**Arabidopsis thaliana CBSCBSPB3 CBS domain-containing protein CBSCBSPB3 [Q9LF97]**

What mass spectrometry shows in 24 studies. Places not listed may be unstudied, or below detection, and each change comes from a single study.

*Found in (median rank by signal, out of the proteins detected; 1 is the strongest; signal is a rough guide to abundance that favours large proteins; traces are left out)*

- mature pollen  rank 1500 of 3700 (1 study)
- cell suspension culture  rank 2100 of 4800 (1 study)
- cultured cells  rank 1700 of 3100 (2 studies, 1600 to 1800)
- shoot  rank 2400 of 6000 (3 studies, 1800 to 4000)
- seedling  rank 2400 of 5100 (6 studies, 1500 to 3700)
- root  rank 3000 of 6600 (5 studies, 1800 to 3800)
- whole plant  rank 2700 of 4600 (3 studies, 2300 to 3900)
- leaf  rank 2500 of 3800 (2 studies, 2200 to 2800)

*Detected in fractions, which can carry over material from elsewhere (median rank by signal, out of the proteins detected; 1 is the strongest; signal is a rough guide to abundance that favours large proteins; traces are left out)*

- root, plasma membrane  rank 770 of 4800 (1 study)

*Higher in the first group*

- pNHP1 line vs wild type [leaves of 28-day-old Arabidopsis thaliana plants]: 1.8-fold (n=3)

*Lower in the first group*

- Cvi-0 vs Col-0, imbibed seeds, polysomal fraction [seeds of Arabidopsis thaliana accession Cvi-0 vs seeds of Arabidopsis thaliana accession Col-0]: 3.1-fold (n=3)

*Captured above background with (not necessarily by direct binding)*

- IMTACT affinity-purified vs crude mitochondrial fraction, flower buds [mitochondria from flower buds of Arabidopsis thaliana expressing the IMTACT construct]: 4.3-fold (n=4)
- mRACE pull-down of MTF-labelled mitochondria vs wild-type negative control, root cultures [mRACE affinity purifications from Arabidopsis thaliana root cultures]: 2.1-fold (n=3)

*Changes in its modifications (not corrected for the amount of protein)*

- S33 phosphorylation (Q9LF97): phosphate vs phosphate-starved [Arabidopsis thaliana suspension cell cultures]: 22-fold higher (n=4)
- S37 phosphorylation (Q9LF97): phosphate vs phosphate-starved [Arabidopsis thaliana suspension cell cultures]: 5.8-fold higher (n=4)
- S37 phosphorylation (Q9LF97): phosphate vs phosphite [Arabidopsis thaliana suspension cell cultures]: 6.1-fold higher (n=3)
- S407 phosphorylation (Q9LF97): phosphate vs phosphate-starved [Arabidopsis thaliana suspension cell cultures]: 2.1-fold higher (n=4)
- S407 phosphorylation (Q9LF97): phosphate vs phosphite [Arabidopsis thaliana suspension cell cultures]: 4.7-fold higher (n=3)
- T42 phosphorylation (Q9LF97): phosphate vs phosphate-starved [Arabidopsis thaliana suspension cell cultures]: 3.9-fold higher (n=4)
- T42 phosphorylation (Q9LF97): phosphate vs phosphite [Arabidopsis thaliana suspension cell cultures]: 5.8-fold higher (n=3)